**CTSC, Dipeptidyl peptidase 1, Equus caballus**

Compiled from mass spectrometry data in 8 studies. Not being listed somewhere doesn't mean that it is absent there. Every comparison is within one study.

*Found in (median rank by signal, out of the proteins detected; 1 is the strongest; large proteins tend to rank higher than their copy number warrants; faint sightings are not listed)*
- synovial fluid [#210 of 670 (1 study)]
- endometrium [#390 of 2000 (1 study)]
- common digital extensor tendon [#540 of 3800 (1 study)]
- superficial digital flexor tendon [#700 of 4600 (1 study)]
- seminal plasma [#260 of 550 (1 study)]
- deep digital flexor tendon [#840 of 3900 (1 study)]
- left atrium [#1000 of 3100 (3 studies, 400 to 2000)]
- left ventricle [#1200 of 3600 (2 studies, 810 to 1500)]
- right atrium [#1400 of 3900 (2 studies, 860 to 2000)]
- right ventricle [#1800 of 4600 (1 study)]

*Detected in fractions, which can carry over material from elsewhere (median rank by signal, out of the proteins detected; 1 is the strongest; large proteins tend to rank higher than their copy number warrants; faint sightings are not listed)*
- blood plasma, depleted of abundant proteins [#220 of 930 (1 study)]

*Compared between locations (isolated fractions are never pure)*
- Equus caballus; deep digital flexor tendon vs common digital extensor tendon: 1.7× lower (n=19)